Schizosaccharomyces pombe SPBPB2B2.06c – Uncharacterized protein PB2B2.06c

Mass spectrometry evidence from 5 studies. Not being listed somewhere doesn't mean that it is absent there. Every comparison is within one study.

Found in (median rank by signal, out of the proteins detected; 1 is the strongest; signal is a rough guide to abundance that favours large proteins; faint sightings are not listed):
* cultured cells [#980 of 2400 (3 studies, 650 to 1400)]

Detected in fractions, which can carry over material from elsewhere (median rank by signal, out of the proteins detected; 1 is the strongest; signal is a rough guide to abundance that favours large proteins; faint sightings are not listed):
* cultured cells, culture medium [#37 of 2800 (1 study)]

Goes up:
* phosphate-free medium for 4 h vs before starvation — Schizosaccharomyces pombe whole-cell lysates — 5.7-fold
* phosphate-free medium for 8 h vs before starvation — Schizosaccharomyces pombe whole-cell lysates — 20-fold
* phosphate-free medium for 12 h vs before starvation — Schizosaccharomyces pombe whole-cell lysates — 29-fold
* phosphate-free medium for 24 h vs before starvation — Schizosaccharomyces pombe whole-cell lysates — 46-fold
* phosphate starvation for 12 h vs phosphate-replete medium — culture medium of Schizosaccharomyces pombe cells grown in defined synthetic medium for 12 h — 160-fold (n=3)